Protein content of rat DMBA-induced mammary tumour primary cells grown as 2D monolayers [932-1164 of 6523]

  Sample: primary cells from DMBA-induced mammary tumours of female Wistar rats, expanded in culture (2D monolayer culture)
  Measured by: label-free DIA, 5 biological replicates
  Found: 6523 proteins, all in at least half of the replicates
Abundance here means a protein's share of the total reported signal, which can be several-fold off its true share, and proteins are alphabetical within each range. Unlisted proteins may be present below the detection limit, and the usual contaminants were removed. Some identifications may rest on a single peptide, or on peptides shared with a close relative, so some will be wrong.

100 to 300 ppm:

| Gene | Protein name |
| --- | --- |
| Abce1 | ATP binding cassette subfamily E member 1 |
| Acat1 | Acetyl-CoA acetyltransferase, mitochondrial |
| Acat2 | Acetyl-CoA acetyltransferase, cytosolic |
| Acot7 | Cytosolic acyl coenzyme A thioester hydrolase |
| Acp2 | Lysosomal acid phosphatase |
| Acsl4 | Long-chain-fatty-acid--CoA ligase 4 |
| Afg3l1 | AFG3(ATPase family gene 3)-like 1 (S. cerevisiae) |
| Aimp1 | Aminoacyl tRNA synthetase complex-interacting multifunctional protein 1 |
| Aldh1l1 | Cytosolic 10-formyltetrahydrofolate dehydrogenase |
| Aldh3a2 | Aldehyde dehydrogenase family 3 member A2 |
| Alg5 | dolichyl-phosphate beta-glucosyltransferase |
| Alyref | Aly/REF export factor |
| Ampd2 | AMP deaminase 2 |
| Ankrd28 | Ankyrin repeat domain 28 |
| Anxa11 | Annexin |
| Ap2s1 | AP-2 complex subunit sigma |
| Apex1 | DNA repair nuclease/redox regulator APEX1 |
| Arhgap1 | Rho GTPase activating protein 1 |
| Arhgef1 | Rho guanine nucleotide exchange factor 1 |
| Arl1 | ADP-ribosylation factor-like protein 1 |
| Arl6ip1 | ADP-ribosylation factor like GTPase 6 interacting protein 1 |
| Arsb | Arylsulfatase B |
| Asns | Asparagine synthetase [glutamine-hydrolyzing] |
| Atp13a1 | Endoplasmic reticulum transmembrane helix translocase |
| Atp5mg | ATP synthase F(0) complex subunit g, mitochondrial |
| Atp6v1a | H(+)-transporting two-sector ATPase |
| Bag3 | BAG cochaperone 3 |
| Banf1 | Barrier-to-autointegration factor |
| Bcat1 | Branched-chain-amino-acid aminotransferase, cytosolic |
| Bub3 | BUB3 mitotic checkpoint protein |
| Ca5b | Carbonic anhydrase 5B, mitochondrial |
| Casp1 | Caspase-1 |
| Casp3 | Caspase-3 |
| Cast | Calpastatin |
| Cd47 | Leukocyte surface antigen CD47 |
| Cd68 | Cd68 molecule |
| Cdc16 | CDC16 cell division cycle 16 homolog (S. cerevisiae) |
| Cep170 | Centrosomal protein 170 |
| Cept1 | Choline/ethanolaminephosphotransferase 1 |
| Cers2 | Ceramide synthase 2 |
| Chmp5 | Charged multivesicular body protein 5 |
| Cisd1 | CDGSH iron-sulfur domain-containing protein 1 |
| Cmtm3 | CKLF-like MARVEL transmembrane domain containing 3 |
| Cox4i1 | Cytochrome c oxidase subunit 4 isoform 1, mitochondrial |
| Crabp2 | Cellular retinoic acid-binding protein 2 |
| Crk | Adapter molecule crk |
| Csde1 | Cold shock domain-containing protein E1 |
| Csnk2b | Casein kinase II subunit beta |
| Ctsl | Procathepsin L |
| Cttn | Src substrate cortactin |
| Cyc1 | Cytochrome c-1 |
| Ddb1 | DNA damage-binding protein 1 |
| Ddx17 | DEAD box helicase 17 |
| Ddx19b | RNA helicase |
| Ddx46 | Probable ATP-dependent RNA helicase DDX46 |
| Dnm1 | Dynamin-1 |
| Dnm1l | Dynamin-1-like protein |
| Dpp3 | Dipeptidyl peptidase 3 |
| Dync1li1 | Cytoplasmic dynein 1 light intermediate chain 1 |
| Dync1li2 | Cytoplasmic dynein 1 light intermediate chain 2 |
| Dynlrb1 | Dynein light chain roadblock-type 1 |
| Ehd3 | EH domain-containing protein 3 |
| Ehd4 | EH-domain containing 4 |
| Eif2a | Eukaryotic translation initiation factor 2A |
| Eif2s2 | Eukaryotic translation initiation factor 2 subunit beta |
| Eif3d | Eukaryotic translation initiation factor 3 subunit D |
| Eif3l | Eukaryotic translation initiation factor 3 subunit L |
| Eif3m | Eukaryotic translation initiation factor 3 subunit M |
| Eif4a3 | Eukaryotic initiation factor 4A-III |
| Eif5 | Eukaryotic translation initiation factor 5 |
| Eif5b | Eukaryotic translation initiation factor 5B |
| Elovl5 | Very long chain fatty acid elongase 5 |
| Epb41l1 | Band 4.1-like protein 1 |
| Ezr | Ezrin |
| Fat1 | FAT atypical cadherin 1 |
| Fuca1 | Tissue alpha-L-fucosidase |
| Fus | FUS RNA binding protein |
| Fxr1 | RNA-binding protein FXR1 |
| Gars1 | Glycine--tRNA ligase |
| Gart | Trifunctional purine biosynthetic protein adenosine-3 |
| Gdap2 | Ganglioside-induced differentiation-associated-protein 2 |
| Ghitm | Growth hormone-inducible transmembrane protein |
| Glb1 | Beta-galactosidase |
| Gls | Glutaminase kidney isoform, mitochondrial |
| Gnai3 | Guanine nucleotide-binding protein G(i) subunit alpha-3 |
| Gns | N-acetylglucosamine-6-sulfatase |
| Gpx7 | Glutathione peroxidase |
| H2ac25/H2aj | Histone H2A type 4 |
| H4c2 | Histone H4 |
| Hadh | Hydroxyacyl-coenzyme A dehydrogenase, mitochondrial |
| Hint3 | Adenosine 5'-monophosphoramidase HINT3 |
| Hk1 | Hexokinase-1 |
| Hk2 | Hexokinase-2 |
| Hnrnpu | Heterogeneous nuclear ribonucleoprotein U |
| Hprt1 | Hypoxanthine-guanine phosphoribosyltransferase |
| Hsd17b10 | 3-hydroxyacyl-CoA dehydrogenase type-2 |
| Hsd17b4 | Peroxisomal multifunctional enzyme type 2 |
| Hsd17b8 | (3R)-3-hydroxyacyl-CoA dehydrogenase |
| Hspbap1 | HSPB1-associated protein 1 |
| Hsph1 | Heat shock protein 105 kDa |
| Htatsf1 | HIV-1 Tat specific factor 1 |
| Icam1 | Intercellular adhesion molecule 1 |
| Idh2 | Isocitrate dehydrogenase [NADP], mitochondrial |
| Idh3B | Isocitrate dehydrogenase [NAD] subunit beta, mitochondrial |
| Ifgga2l1 | Similar to interferon-inducible GTPase |
| Ikbip | Inhibitor of nuclear factor kappa-B kinase-interacting protein |
| Ipo9 | Importin 9 |
| Itgav | Integrin subunit alpha V |
| Ivd | Isovaleryl-CoA dehydrogenase, mitochondrial |
| Kank2 | KN motif and ankyrin repeat domain-containing protein 2 |
| Kdsr | 3-dehydrosphinganine reductase |
| Kif1c | Kinesin-like protein KIF1C |
| Kif5b | Kinesin-1 heavy chain |
| Kpna1 | Importin subunit alpha-5 |
| Ktn1 | Kinectin 1 |
| Lgmn | Legumain |
| Lmo7 | LIM domain 7 |
| LOC100360940 | Direct IAP-binding protein with low pI |
| Lonp1 | Lon protease homolog, mitochondrial |
| Lrpap1 | Alpha-2-macroglobulin receptor-associated protein |
| Lsm6 | LSM6 homolog, U6 small nuclear RNA and mRNA degradation associated |
| Lsm7 | LSM7 homolog, U6 small nuclear RNA and mRNA degradation associated |
| Luc7l2 | LUC7-like 2 pre-mRNA splicing factor |
| Magoh | Protein mago nashi homolog |
| Map1a | Microtubule-associated protein 1A |
| Map3k20 | Mitogen-activated protein kinase kinase kinase 20 |
| Map6 | Microtubule-associated protein 6 |
| Mcm3 | DNA replication licensing factor MCM3 |
| Mlkl | Mixed lineage kinase domain like pseudokinase |
| Mnda | Interferon activated gene 204 |
| Mon1a | Vacuolar fusion protein MON1 homolog |
| Mt-atp8 | ATP synthase F(0) complex subunit 8 |
| Mt2 | Metallothionein-2 |
| Mydgf | Myeloid-derived growth factor |
| Myg1 | MYG1 exonuclease |
| Nab1 | NGFI-A-binding protein 1 |
| Naxe | NAD(P)H-hydrate epimerase |
| Nck2 | Cytoplasmic protein |
| Ncln | BOS complex subunit NCLN |
| Ndrg1 | Protein NDRG1 |
| Ndufa13 | NADH dehydrogenase [ubiquinone] 1 alpha subcomplex subunit 13 |
| Ndufb10 | NADH dehydrogenase [ubiquinone] 1 beta subcomplex subunit 10 |
| Npc2 | NPC intracellular cholesterol transporter 2 |
| Nsf | Vesicle-fusing ATPase |
| Nsun2 | tRNA (cytosine(34)-C(5))-methyltransferase |
| Nubp2 | Cytosolic Fe-S cluster assembly factor NUBP2 |
| Nudcd3 | NudC domain containing 3 |
| Nudt14 | Nudix hydrolase 14 |
| Nup93 | Nuclear pore complex protein Nup93 |
| Oxct1 | Succinyl-CoA:3-ketoacid coenzyme A transferase 1, mitochondrial |
| P3h1 | Prolyl 3-hydroxylase 1 |
| Paip1 | Poly(A) binding protein interacting protein 1 |
| Pdha1 | Pyruvate dehydrogenase E1 component subunit alpha, somatic form, mitochondrial |
| Pfas | phosphoribosylformylglycinamidine synthase |
| Pfdn1 | Prefoldin subunit 1 |
| Pgm2 | phosphoglucomutase (alpha-D-glucose-1,6-bisphosphate-dependent) |
| Phb1 | Prohibitin 1 |
| Phgdh | D-3-phosphoglycerate dehydrogenase |
| Pih1d1 | PIH1 domain-containing protein 1 |
| Plaur | Urokinase plasminogen activator surface receptor |
| Pld3 | 5'-3' exonuclease PLD3 |
| Plod2 | Procollagen-lysine,2-oxoglutarate 5-dioxygenase 2 |
| Ppm1g | Protein phosphatase 1G |
| Ppp1ca | Serine/threonine-protein phosphatase PP1-alpha catalytic subunit |
| Ppp2r2a | Serine/threonine-protein phosphatase 2A 55 kDa regulatory subunit B alpha isoform |
| Ppp3cb/Ppp3ca | Serine/threonine-protein phosphatase 2B catalytic subunit beta isoform |
| Prep | Prolyl endopeptidase |
| Prkab1/Prkab2 | 5'-AMP-activated protein kinase subunit beta-1 |
| Psmc6 | Proteasome 26S subunit, ATPase 6 |
| Psmd12 | Proteasome (Prosome, macropain) 26S subunit, non-ATPase, 12 |
| Psmd3 | Proteasome 26S subunit, non-ATPase 3 |
| Ptgfrn | Prostaglandin F2 receptor negative regulator |
| Ptpa | Serine/threonine-protein phosphatase 2A activator |
| Pttg1ip | Pituitary tumor-transforming gene 1 protein-interacting protein |
| Q5U2Q3 | Ester hydrolase C11orf54 homolog |
| Qdpr | Dihydropteridine reductase |
| Rab10 | Ras-related protein Rab-10 |
| Rab18 | Ras-related protein Rab-18 |
| Rab3gap1 | Rab3 GTPase-activating protein catalytic subunit |
| Rala/Ralb | Ras-related protein Ral-A |
| Rasa1 | Ras GTPase-activating protein 1 |
| Rer1 | Protein RER1 |
| Rida | 2-iminobutanoate/2-iminopropanoate deaminase |
| Rpl4-ps1 | Similar to 60S ribosomal protein L4 (L1) |
| Rsu1 | Ras suppressor protein 1 |
| Rtcb | RNA-splicing ligase RtcB homolog |
| Rtraf | RNA transcription, translation and transport factor protein |
| Scarb2 | Lysosome membrane protein 2 |
| Sdhb | Succinate dehydrogenase [ubiquinone] iron-sulfur subunit, mitochondrial |
| Sec13 | Protein SEC13 homolog |
| Serpinb6a | Serpin family B member 6A |
| Sf1 | Splicing factor 1 |
| Sfr1 | Swi5-dependent recombination DNA repair protein 1 homolog |
| Sgpl1 | Sphingosine-1-phosphate lyase 1 |
| Sh3pxd2b | SH3 and PX domains 2B |
| Skp1 | S-phase kinase-associated protein 1 |
| Slc25a11 | Mitochondrial 2-oxoglutarate/malate carrier protein |
| Slc39a7 | Zinc transporter SLC39A7 |
| Snrnp70 | U1 small nuclear ribonucleoprotein 70 kDa |
| Snx1 | Sorting nexin-1 |
| Snx18 | Sorting nexin |
| Snx2 | Sorting nexin-2 |
| Snx5 | Sorting nexin-5 |
| Spag9 | Sperm associated antigen 9 |
| Spcs3 | Signal peptidase complex subunit 3 |
| Ssr4 | Translocon-associated protein subunit delta |
| Supt6h | Transcription elongation factor spt6 |
| Sypl1 | Synaptophysin-like 1 |
| Tcea1 | Transcription elongation factor A protein 1 |
| Tchh | Trichohyalin |
| Timm8a | Mitochondrial import inner membrane translocase subunit Tim8 A |
| Tm9sf4 | Transmembrane 9 superfamily member 4 |
| Tmod3 | Tropomodulin 3 |
| Tns1 | Tensin 1 |
| Tubal3 | Tubulin alpha chain |
| U2af1 | U2 small nuclear RNA auxiliary factor 1 |
| Uba5 | Ubiquitin-like modifier-activating enzyme 5 |
| Ubap2l | Ubiquitin associated protein 2-like |
| Ube2z | Ubiquitin-conjugating enzyme E2 Z |
| Ubp1 | Upstream binding protein 1 |
| Ubqln2 | Ubiquilin 2 |
| Ubr4 | E3 ubiquitin-protein ligase UBR4 |
| Ugp2 | UTP--glucose-1-phosphate uridylyltransferase |
| Umps | Uridine 5'-monophosphate synthase |
| Usp7 | Ubiquitin carboxyl-terminal hydrolase 7 |
| Vapa | Vesicle-associated membrane protein-associated protein A |
| Vapb | Vesicle-associated membrane protein-associated protein B |
| Wars1 | Tryptophan--tRNA ligase, cytoplasmic |
| Wasf2 | Wiskott-Aldrich syndrome protein family member |
| Xpo1 | Exportin-1 |
| Xrn2 | 5'-3' exoribonuclease |
| Ykt6 | Synaptobrevin homolog YKT6 |
| Zc3hav1 | Zinc finger CCCH-type antiviral protein 1 |